# Protein content of human TT medullary thyroid carcinoma cells [1-337 of 8097]

TT cells come from a medullary thyroid carcinoma, a tumour of the calcitonin-producing neuroendocrine C cells of the thyroid. Whole-cell lysates were digested, fractionated and quantified by label-free mass spectrometry as part of a cell-line panel for detecting unintended protein loss from degraders or RNA interference.

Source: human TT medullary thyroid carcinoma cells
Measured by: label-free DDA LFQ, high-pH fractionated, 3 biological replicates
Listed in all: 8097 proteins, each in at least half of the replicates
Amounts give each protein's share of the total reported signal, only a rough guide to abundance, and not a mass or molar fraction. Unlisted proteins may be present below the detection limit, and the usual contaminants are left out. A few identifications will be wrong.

| gene | description | share (%) |
| --- | --- | --- |
| ACTG1 | Actin, cytoplasmic 2 | 1.6 |
| PDIA3 | Protein disulfide-isomerase A3 | 1.1 |
| H4C1 | Histone H4 | 0.85 |
| PKM | Pyruvate kinase PKM | 0.85 |
| EEF1A1 | Elongation factor 1-alpha 1 | 0.84 |
| ATP5F1B | ATP synthase F(1) complex subunit beta, mitochondrial | 0.84 |
| H1-2 | Histone H1.2 | 0.77 |
| TUBB4B | Tubulin beta-4B chain | 0.75 |
| ATP5F1A | ATP synthase F(1) complex subunit alpha, mitochondrial | 0.72 |
| HNRNPA2B1 | Heterogeneous nuclear ribonucleoproteins A2/B1 | 0.71 |
| H2AC18/H2AC14/H2AC12/… | Histone H2A type 2-A | 0.67 |
| HSP90AB1 | Heat shock protein HSP 90-beta | 0.54 |
| HSPA5 | Endoplasmic reticulum chaperone BiP | 0.52 |
| HSP90B1 | Endoplasmin | 0.5 |
| TPI1 | Triosephosphate isomerase | 0.49 |
| H3-3A | Histone H3.3 | 0.48 |
| CALR | Calreticulin | 0.47 |
| HNRNPA1/HNRNPA1L2 | Heterogeneous nuclear ribonucleoprotein A1 | 0.46 |
| PLEC | Plectin | 0.44 |
| GANAB | Neutral alpha-glucosidase AB | 0.4 |
| PDIA6 | Protein disulfide-isomerase A6 | 0.38 |
| P4HB | Protein disulfide-isomerase | 0.38 |
| CLTC | Clathrin heavy chain 1 | 0.37 |
| CFL1 | Cofilin-1 | 0.37 |
| MDH2 | Malate dehydrogenase, mitochondrial | 0.37 |
| PRKDC | DNA-dependent protein kinase catalytic subunit | 0.36 |
| PPIA | Peptidyl-prolyl cis-trans isomerase A | 0.36 |
| NUMA1 | Nuclear mitotic apparatus protein 1 | 0.36 |
| HSPA8 | Heat shock cognate 71 kDa protein | 0.35 |
| CPE | Carboxypeptidase E | 0.35 |
| PRDX2 | Peroxiredoxin-2 | 0.35 |
| ALDOA | Fructose-bisphosphate aldolase A | 0.33 |
| MYH9 | Myosin-9 | 0.32 |
| SPTAN1 | Spectrin alpha chain, non-erythrocytic 1 | 0.32 |
| HSPD1 | 60 kDa heat shock protein, mitochondrial | 0.31 |
| YWHAE | 14-3-3 protein epsilon | 0.3 |
| SCG3 | Secretogranin-3 | 0.3 |
| HNRNPK | Heterogeneous nuclear ribonucleoprotein K | 0.3 |
| DYNC1H1 | Cytoplasmic dynein 1 heavy chain 1 | 0.3 |
| KRT18 | Keratin, type I cytoskeletal 18 | 0.29 |
| ATP2A2 | Sarcoplasmic/endoplasmic reticulum calcium ATPase 2 | 0.28 |
| CANX | Calnexin | 0.28 |
| HSPA9 | Stress-70 protein, mitochondrial | 0.27 |
| HNRNPA3 | Heterogeneous nuclear ribonucleoprotein A3 | 0.26 |
| RAB1B | Ras-related protein Rab-1B | 0.26 |
| YWHAZ | 14-3-3 protein zeta/delta | 0.26 |
| ESYT1 | Extended synaptotagmin-1 | 0.26 |
| TUFM | Elongation factor Tu, mitochondrial | 0.24 |
| PPIB | Peptidyl-prolyl cis-trans isomerase B | 0.24 |
| LDHA | L-lactate dehydrogenase A chain | 0.24 |
| PDIA4 | Protein disulfide-isomerase A4 | 0.24 |
| EEF2 | Elongation factor 2 | 0.23 |
| BCAM | Basal cell adhesion molecule | 0.23 |
| HYOU1 | Hypoxia up-regulated protein 1 | 0.23 |
| SPTBN1 | Spectrin beta chain, non-erythrocytic 1 | 0.22 |
| HNRNPU | Heterogeneous nuclear ribonucleoprotein U | 0.22 |
| RPN1 | Dolichyl-diphosphooligosaccharide--protein glycosyltransferase subunit 1 | 0.22 |
| KTN1 | Kinectin | 0.22 |
| LMNB1 | Lamin-B1 | 0.22 |
| TPD52 | Tumor protein D52 | 0.21 |
| PHB1 | Prohibitin 1 | 0.21 |
| MAP1B | Microtubule-associated protein 1B | 0.21 |
| PGK1 | Phosphoglycerate kinase 1 | 0.21 |
| GAPDH | Glyceraldehyde-3-phosphate dehydrogenase | 0.2 |
| HSP90AA1 | Heat shock protein HSP 90-alpha | 0.2 |
| STIP1 | Stress-induced-phosphoprotein 1 | 0.2 |
| PRDX1 | Peroxiredoxin-1 | 0.2 |
| DHX9 | ATP-dependent RNA helicase A | 0.2 |
| NCL | Nucleolin | 0.2 |
| CCT2 | T-complex protein 1 subunit beta | 0.19 |
| SFPQ | Splicing factor, proline- and glutamine-rich | 0.19 |
| NME1 | Nucleoside diphosphate kinase A | 0.19 |
| ENO1 | Alpha-enolase | 0.19 |
| PHB2 | Prohibitin-2 | 0.19 |
| H1-5 | Histone H1.5 | 0.19 |
| KRT19 | Keratin, type I cytoskeletal 19 | 0.19 |
| XRCC6 | X-ray repair cross-complementing protein 6 | 0.19 |
| HSPE1 | 10 kDa heat shock protein, mitochondrial | 0.19 |
| UBA1 | Ubiquitin-like modifier-activating enzyme 1 | 0.19 |
| MACF1 | Microtubule-actin cross-linking factor 1, isoforms 1/2/3/4/5 | 0.18 |
| HSPA6 | Heat shock 70 kDa protein 6 | 0.18 |
| TUBB2B | Tubulin beta-2B chain | 0.18 |
| PRDX5 | Peroxiredoxin-5, mitochondrial | 0.18 |
| CKB | Creatine kinase B-type | 0.18 |
| VDAC1 | Non-selective voltage-gated ion channel VDAC1 | 0.18 |
| MACROH2A1 | Core histone macro-H2A.1 | 0.17 |
| RPN2 | Dolichyl-diphosphooligosaccharide--protein glycosyltransferase subunit 2 | 0.17 |
| PARP1 | Poly [ADP-ribose] polymerase 1 | 0.17 |
| DSP | Desmoplakin | 0.17 |
| PRKCSH | Glucosidase 2 subunit beta | 0.17 |
| EEF1G | Elongation factor 1-gamma | 0.17 |
| HSPA1B/HSPA1A | Heat shock 70 kDa protein 1B | 0.17 |
| EIF4A1 | Eukaryotic initiation factor 4A-I | 0.17 |
| LRPPRC | Leucine-rich PPR motif-containing protein, mitochondrial | 0.17 |
| ACO2 | Aconitate hydratase, mitochondrial | 0.16 |
| SERPINH1 | Serpin H1 | 0.16 |
| GDI2 | Rab GDP dissociation inhibitor beta | 0.16 |
| HADHA | Trifunctional enzyme subunit alpha, mitochondrial | 0.15 |
| CCT3 | T-complex protein 1 subunit gamma | 0.15 |
| MYH14 | Myosin-14 | 0.15 |
| UCHL1 | Ubiquitin carboxyl-terminal hydrolase isozyme L1 | 0.15 |
| IQGAP1 | Ras GTPase-activating-like protein IQGAP1 | 0.15 |
| LMNA | Prelamin-A/C | 0.15 |
| SND1 | Staphylococcal nuclease domain-containing protein 1 | 0.14 |
| CBR1 | Carbonyl reductase [NADPH] 1 | 0.14 |
| HNRNPD | Heterogeneous nuclear ribonucleoprotein D0 | 0.14 |
| PGAM1 | Phosphoglycerate mutase 1 | 0.14 |
| FASN | Fatty acid synthase | 0.14 |
| ETFA | Electron transfer flavoprotein subunit alpha, mitochondrial | 0.14 |
| MATR3 | Matrin-3 | 0.14 |
| CAP1 | Adenylyl cyclase-associated protein 1 | 0.13 |
| DPYSL3 | Dihydropyrimidinase-related protein 3 | 0.13 |
| VGF | Neurosecretory protein VGF | 0.13 |
| SLC25A6 | ADP/ATP translocase 3 | 0.13 |
| HSPH1 | Heat shock protein 105 kDa | 0.13 |
| PRDX4 | Peroxiredoxin-4 | 0.13 |
| TKT | Transketolase | 0.13 |
| VCP | Transitional endoplasmic reticulum ATPase | 0.12 |
| RPS3 | Small ribosomal subunit protein uS3 | 0.12 |
| CCT5 | T-complex protein 1 subunit epsilon | 0.12 |
| RPS13 | Small ribosomal subunit protein uS15 | 0.12 |
| CCT4 | T-complex protein 1 subunit delta | 0.12 |
| CCT8 | T-complex protein 1 subunit theta | 0.12 |
| PEBP1 | Phosphatidylethanolamine-binding protein 1 | 0.12 |
| ATP1A1 | Sodium/potassium-transporting ATPase subunit alpha-1 | 0.12 |
| ACTN4 | Alpha-actinin-4 | 0.12 |
| COPA | Coatomer subunit alpha | 0.12 |
| CSE1L | Exportin-2 | 0.12 |
| CS | Citrate synthase, mitochondrial | 0.12 |
| H2AZ2/H2AZ1 | Histone H2A.V | 0.12 |
| CKAP4 | Cytoskeleton-associated protein 4 | 0.12 |
| NPM1 | Nucleophosmin | 0.12 |
| SYNCRIP | Heterogeneous nuclear ribonucleoprotein Q | 0.12 |
| ACADVL | Very long-chain specific acyl-CoA dehydrogenase, mitochondrial | 0.11 |
| ILF3 | Interleukin enhancer-binding factor 3 | 0.11 |
| CCT6A | T-complex protein 1 subunit zeta | 0.11 |
| SRP14 | Signal recognition particle 14 kDa protein | 0.11 |
| HNRNPM | Heterogeneous nuclear ribonucleoprotein M | 0.11 |
| UGGT1 | UDP-glucose:glycoprotein glucosyltransferase 1 | 0.11 |
| DDX5 | Probable ATP-dependent RNA helicase DDX5 | 0.11 |
| RRBP1 | Ribosome-binding protein 1 | 0.11 |
| CAND1 | Cullin-associated NEDD8-dissociated protein 1 | 0.11 |
| IDH2 | Isocitrate dehydrogenase [NADP], mitochondrial | 0.11 |
| ACLY | ATP-citrate synthase | 0.11 |
| PTBP1 | Polypyrimidine tract-binding protein 1 | 0.11 |
| PLD3 | 5'-3' exonuclease PLD3 | 0.11 |
| CPD | Carboxypeptidase D | 0.11 |
| HK1 | Hexokinase-1 | 0.1 |
| ATP5F1C | ATP synthase F(1) complex subunit gamma, mitochondrial | 0.1 |
| DDB1 | DNA damage-binding protein 1 | 0.1 |
| APEX1 | DNA repair nuclease/redox regulator APEX1 | 0.1 |
| RPS7 | Small ribosomal subunit protein eS7 | 0.1 |
| RPLP0/RPLP0P6 | Large ribosomal subunit protein uL10 | 0.1 |
| ENO2 | Gamma-enolase | 0.1 |
| HSPA4 | Heat shock 70 kDa protein 4 | 0.1 |
| GOLGB1 | Golgin subfamily B member 1 | 0.1 |
| RPS11 | Small ribosomal subunit protein uS17 | 0.1 |
| MDH1 | Malate dehydrogenase, cytoplasmic | 0.1 |
| ANXA5 | Annexin A5 | 0.1 |
| RPL6 | Large ribosomal subunit protein eL6 | 0.1 |
| RPL8 | Large ribosomal subunit protein uL2 | 0.1 |
| SNRNP200 | U5 small nuclear ribonucleoprotein 200 kDa helicase | 0.1 |
| TPR | Nucleoprotein TPR | 0.1 |
| DDX39B | Spliceosome RNA helicase DDX39B | 0.1 |
| XRCC5 | X-ray repair cross-complementing protein 5 | 0.099 |
| RBMX | RNA-binding motif protein, X chromosome | 0.098 |
| ATP5PO | ATP synthase peripheral stalk subunit OSCP, mitochondrial | 0.098 |
| NNT | NAD(P) transhydrogenase, mitochondrial | 0.097 |
| PSMD11 | 26S proteasome non-ATPase regulatory subunit 11 | 0.097 |
| RPSA | Small ribosomal subunit protein uS2 | 0.097 |
| RPS16 | Small ribosomal subunit protein uS9 | 0.097 |
| EPHX1 | Epoxide hydrolase 1 | 0.096 |
| PABPC1 | Polyadenylate-binding protein 1 | 0.096 |
| FH | Fumarate hydratase, mitochondrial | 0.096 |
| SLC25A13 | Electrogenic aspartate/glutamate antiporter SLC25A13, mitochondrial | 0.095 |
| PRPF8 | Pre-mRNA-processing-splicing factor 8 | 0.094 |
| GGH | Gamma-glutamyl hydrolase | 0.094 |
| SLC25A5 | ADP/ATP translocase 2 | 0.093 |
| FLNA | Filamin-A | 0.091 |
| EPRS1 | Bifunctional glutamate/proline--tRNA ligase | 0.091 |
| DPP3 | Dipeptidyl peptidase 3 | 0.091 |
| GOT2 | Aspartate aminotransferase, mitochondrial | 0.09 |
| S100A4 | Protein S100-A4 | 0.09 |
| RAB11B | Ras-related protein Rab-11B | 0.09 |
| ETFB | Electron transfer flavoprotein subunit beta | 0.09 |
| IMMT | MICOS complex subunit MIC60 | 0.089 |
| EIF5A/EIF5AL1 | Eukaryotic translation initiation factor 5A-1 | 0.089 |
| MYH10 | Myosin-10 | 0.089 |
| NONO | Non-POU domain-containing octamer-binding protein | 0.088 |
| ARHGDIA | Rho GDP-dissociation inhibitor 1 | 0.088 |
| SELENBP1 | Methanethiol oxidase | 0.087 |
| CKMT1A | Creatine kinase U-type, mitochondrial | 0.087 |
| UQCRFS1/UQCRFS1P1 | Cytochrome b-c1 complex subunit Rieske, mitochondrial | 0.087 |
| HNRNPL | Heterogeneous nuclear ribonucleoprotein L | 0.085 |
| RAN | GTP-binding nuclear protein Ran | 0.085 |
| AP2B1 | AP-2 complex subunit beta | 0.085 |
| SF3B1 | Splicing factor 3B subunit 1 | 0.085 |
| OTUB1 | Ubiquitin thioesterase OTUB1 | 0.084 |
| FKBP2 | Peptidyl-prolyl cis-trans isomerase FKBP2 | 0.084 |
| TCP1 | T-complex protein 1 subunit alpha | 0.084 |
| USP5 | Ubiquitin carboxyl-terminal hydrolase 5 | 0.084 |
| RAB7A | Ras-related protein Rab-7a | 0.084 |
| CCT7 | T-complex protein 1 subunit eta | 0.084 |
| HADHB | Trifunctional enzyme subunit beta, mitochondrial | 0.083 |
| SAFB2 | Scaffold attachment factor B2 | 0.083 |
| LONP1 | Lon protease homolog, mitochondrial | 0.083 |
| ATP6V1A | V-type proton ATPase catalytic subunit A | 0.082 |
| GCN1 | Stalled ribosome sensor GCN1 | 0.082 |
| RPL4 | Large ribosomal subunit protein uL4 | 0.082 |
| RPS9 | Small ribosomal subunit protein uS4 | 0.082 |
| ILF2 | Interleukin enhancer-binding factor 2 | 0.082 |
| HNRNPR | Heterogeneous nuclear ribonucleoprotein R | 0.081 |
| HSD17B10 | 3-hydroxyacyl-CoA dehydrogenase type-2 | 0.079 |
| UQCRC1 | Cytochrome b-c1 complex subunit 1, mitochondrial | 0.079 |
| ANXA6 | Annexin A6 | 0.079 |
| QDPR | Dihydropteridine reductase | 0.079 |
| TRAP1 | Heat shock protein 75 kDa, mitochondrial | 0.079 |
| DARS1 | Aspartate--tRNA ligase, cytoplasmic | 0.079 |
| LGALS3BP | Galectin-3-binding protein | 0.079 |
| TRIM28 | Transcription intermediary factor 1-beta | 0.079 |
| EIF3A | Eukaryotic translation initiation factor 3 subunit A | 0.078 |
| KPNB1 | Importin subunit beta-1 | 0.078 |
| EEF1D | Elongation factor 1-delta | 0.078 |
| NUCB2 | Nucleobindin-2 | 0.078 |
| SHMT2 | Serine hydroxymethyltransferase, mitochondrial | 0.078 |
| VDAC2 | Non-selective voltage-gated ion channel VDAC2 | 0.077 |
| TPM3 | Tropomyosin alpha-3 chain | 0.077 |
| EFTUD2 | 116 kDa U5 small nuclear ribonucleoprotein component | 0.077 |
| PRDX6 | Peroxiredoxin-6 | 0.077 |
| AHCY | Adenosylhomocysteinase | 0.077 |
| APMAP | Adipocyte plasma membrane-associated protein | 0.076 |
| DDX1 | ATP-dependent RNA helicase DDX1 | 0.076 |
| HNRNPF | Heterogeneous nuclear ribonucleoprotein F | 0.076 |
| RPS4X | Small ribosomal subunit protein eS4, X isoform | 0.075 |
| EIF4A3 | Eukaryotic initiation factor 4A-III | 0.075 |
| HDLBP | Vigilin | 0.075 |
| RPL13 | Large ribosomal subunit protein eL13 | 0.075 |
| ATIC | Bifunctional purine biosynthesis protein ATIC | 0.074 |
| DPYSL2 | Dihydropyrimidinase-related protein 2 | 0.074 |
| COPB1 | Coatomer subunit beta | 0.074 |
| NAXE | NAD(P)H-hydrate epimerase | 0.074 |
| HNRNPH1 | Heterogeneous nuclear ribonucleoprotein H | 0.074 |
| NDUFS1 | NADH-ubiquinone oxidoreductase 75 kDa subunit, mitochondrial | 0.074 |
| CALU | Calumenin | 0.074 |
| HNRNPC | Heterogeneous nuclear ribonucleoproteins C1/C2 | 0.074 |
| ECH1 | Delta(3,5)-Delta(2,4)-dienoyl-CoA isomerase, mitochondrial | 0.074 |
| RARS1 | Arginine--tRNA ligase, cytoplasmic | 0.073 |
| PPP2R1A | Serine/threonine-protein phosphatase 2A 65 kDa regulatory subunit A alpha isoform | 0.073 |
| PFN1 | Profilin-1 | 0.073 |
| KIF5B | Kinesin-1 heavy chain | 0.073 |
| CSRP1 | Cysteine and glycine-rich protein 1 | 0.073 |
| MIF | Macrophage migration inhibitory factor | 0.073 |
| MACROH2A2 | Core histone macro-H2A.2 | 0.072 |
| NSF | Vesicle-fusing ATPase | 0.072 |
| NPEPPS | Puromycin-sensitive aminopeptidase | 0.072 |
| VIL1 | Villin-1 | 0.072 |
| GDI1 | Rab GDP dissociation inhibitor alpha | 0.072 |
| PFKM | ATP-dependent 6-phosphofructokinase, muscle type | 0.072 |
| PRDX3 | Thioredoxin-dependent peroxide reductase, mitochondrial | 0.072 |
| OGDH | 2-oxoglutarate dehydrogenase complex component E1 | 0.072 |
| LMNB2 | Lamin-B2 | 0.071 |
| VARS1 | Valine--tRNA ligase | 0.07 |
| GTF2I | General transcription factor II-I | 0.07 |
| GPI | Glucose-6-phosphate isomerase | 0.07 |
| CYB5R3 | NADH-cytochrome b5 reductase 3 | 0.07 |
| CAPN2 | Calpain-2 catalytic subunit | 0.07 |
| HDGF | Hepatoma-derived growth factor | 0.07 |
| GNB1 | Guanine nucleotide-binding protein G(I)/G(S)/G(T) subunit beta-1 | 0.069 |
| TP53BP1 | TP53-binding protein 1 | 0.069 |
| NUCB1 | Nucleobindin-1 | 0.069 |
| AARS1 | Alanine--tRNA ligase, cytoplasmic | 0.068 |
| RPL18 | Large ribosomal subunit protein eL18 | 0.067 |
| CTSD | Cathepsin D | 0.067 |
| ACTBL2 | Beta-actin-like protein 2 | 0.067 |
| RPL27 | Large ribosomal subunit protein eL27 | 0.067 |
| PTMS | Parathymosin | 0.067 |
| GOT1 | Aspartate aminotransferase, cytoplasmic | 0.066 |
| CLIC1 | Chloride intracellular channel protein 1 | 0.066 |
| DCTN1 | Dynactin subunit 1 | 0.066 |
| ITPR3 | Inositol 1,4,5-trisphosphate-gated calcium channel ITPR3 | 0.066 |
| HMGB1/HMGB1P1 | High mobility group protein B1 | 0.066 |
| MAP1A | Microtubule-associated protein 1A | 0.065 |
| RPS3A | Small ribosomal subunit protein eS1 | 0.065 |
| TP53I3 | Quinone oxidoreductase PIG3 | 0.065 |
| RALY | RNA-binding protein Raly | 0.065 |
| RAB2A | Ras-related protein Rab-2A | 0.065 |
| HP1BP3 | Heterochromatin protein 1-binding protein 3 | 0.065 |
| PSMD2 | 26S proteasome non-ATPase regulatory subunit 2 | 0.064 |
| RAB6A | Ras-related protein Rab-6A | 0.064 |
| SRSF3 | Serine/arginine-rich splicing factor 3 | 0.064 |
| EZR | Ezrin | 0.064 |
| EIF2S3 | Eukaryotic translation initiation factor 2 subunit 3 | 0.064 |
| MSN | Moesin | 0.063 |
| ALDH7A1 | Alpha-aminoadipic semialdehyde dehydrogenase | 0.063 |
| RUVBL2 | RuvB-like 2 | 0.063 |
| FARSB | Phenylalanine--tRNA ligase beta subunit | 0.063 |
| HNRNPUL2 | Heterogeneous nuclear ribonucleoprotein U-like protein 2 | 0.063 |
| PARK7 | Parkinson disease protein 7 | 0.062 |
| SRSF1 | Serine/arginine-rich splicing factor 1 | 0.062 |
| ARHGAP1 | Rho GTPase-activating protein 1 | 0.062 |
| LMAN1 | Protein ERGIC-53 | 0.062 |
| DDC | Aromatic-L-amino-acid decarboxylase | 0.062 |
| RPS28 | Small ribosomal subunit protein eS28 | 0.062 |
| OPA1 | Dynamin-like GTPase OPA1, mitochondrial | 0.062 |
| ERP29 | Endoplasmic reticulum resident protein 29 | 0.061 |
| PCBP1 | Poly(rC)-binding protein 1 | 0.061 |
| DDOST | Dolichyl-diphosphooligosaccharide--protein glycosyltransferase 48 kDa subunit | 0.061 |
| MYDGF | Myeloid-derived growth factor | 0.061 |
| RPLP2 | Large ribosomal subunit protein P2 | 0.061 |
| SMC1A | Structural maintenance of chromosomes protein 1A | 0.061 |
| HSPB1 | Heat shock protein beta-1 | 0.061 |
| SMC3 | Structural maintenance of chromosomes protein 3 | 0.061 |
| PA2G4 | Proliferation-associated protein 2G4 | 0.06 |
| RPL11 | Large ribosomal subunit protein uL5 | 0.06 |
| BASP1 | Brain acid soluble protein 1 | 0.06 |
| PNMA5 | Paraneoplastic antigen-like protein 5 | 0.06 |
| CACNA2D2 | Voltage-dependent calcium channel subunit alpha-2/delta-2 | 0.06 |
| VCL | Vinculin | 0.06 |
| TLN1 | Talin-1 | 0.059 |
| HEXB | Beta-hexosaminidase subunit beta | 0.059 |
| PSMC4 | 26S proteasome regulatory subunit 6B | 0.059 |
| HNRNPDL | Heterogeneous nuclear ribonucleoprotein D-like | 0.059 |
| CHGA | Chromogranin-A | 0.059 |
| HSD17B12 | Very-long-chain 3-oxoacyl-CoA reductase | 0.059 |
| GFPT1 | Glutamine--fructose-6-phosphate aminotransferase [isomerizing] 1 | 0.059 |
| CTNNA1 | Catenin alpha-1 | 0.059 |
| CRMP1 | Dihydropyrimidinase-related protein 1 | 0.059 |
| PSME1 | Proteasome activator complex subunit 1 | 0.058 |
| EIF4G1 | Eukaryotic translation initiation factor 4 gamma 1 | 0.058 |
| MARS1 | Methionine--tRNA ligase, cytoplasmic | 0.058 |
| DHX15 | ATP-dependent RNA helicase DHX15 | 0.058 |
| RACK1 | Small ribosomal subunit protein RACK1 | 0.058 |
| MTHFD1 | C-1-tetrahydrofolate synthase, cytoplasmic | 0.058 |
| TALDO1 | Transaldolase | 0.058 |
| RBBP4 | Histone-binding protein RBBP4 | 0.058 |
| DCTN2 | Dynactin subunit 2 | 0.057 |
| COPG1 | Coatomer subunit gamma-1 | 0.057 |

Carboxypeptidase E and secretogranin-3, both components of the regulated secretory granule pathway, rank among the most abundant proteins, consistent with a hormone-secreting neuroendocrine tumour. ER folding enzymes such as PDIA3, calreticulin and P4HB are also prominent.